Title: Arabidopsis thaliana RANGAP2 (RAN GTPase-activating protein 2)

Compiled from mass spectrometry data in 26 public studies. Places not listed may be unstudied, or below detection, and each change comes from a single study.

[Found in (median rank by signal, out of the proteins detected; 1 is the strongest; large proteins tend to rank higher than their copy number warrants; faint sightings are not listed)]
- mature pollen; #960 of 3700 (1 study)
- cultured cells; #1100 of 3500 (3 studies, 890 to 1900)
- cell suspension culture; #1300 of 4800 (1 study)
- root; #1800 of 5700 (6 studies, 1600 to 2300)
- whole plant; #2600 of 7700 (2 studies, 2100 to 3200)
- seed; #2800 of 7800 (1 study)
- shoot; #2200 of 5000 (2 studies, 2100 to 2400)
- leaf; #2200 of 4300 (1 study)
- leaf epidermis; #2200 of 3700 (1 study)
- seedling; #2800 of 5600 (8 studies, middle half 2200 to 3000)

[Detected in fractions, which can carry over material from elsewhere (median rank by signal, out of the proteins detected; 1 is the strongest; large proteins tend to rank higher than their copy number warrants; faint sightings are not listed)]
- leaf nuclei, nuclear extract; #180 of 1600 (1 study)
- cell suspension culture, soluble fraction; #1500 of 6000 (1 study)

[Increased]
- nitrogen starvation vs control with nitrogen — Arabidopsis thaliana Col-0 plants — 1.7x (n=4)
- nitrogen starvation vs control with nitrogen, in atg5 knockout — Arabidopsis thaliana plants — 1.6x (n=4)
- nitrogen starvation vs control with nitrogen, in atg7 knockout — Arabidopsis thaliana plants — 1.8x (n=4)
- nitrogen starvation vs control with nitrogen, in atg8 nine-gene mutant — Arabidopsis thaliana plants — 1.9x (n=4)

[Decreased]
- Cvi-0 vs Col-0, imbibed seeds, polysomal fraction — seeds of Arabidopsis thaliana accession Cvi-0 vs seeds of Arabidopsis thaliana accession Col-0 — 1.9x (n=3)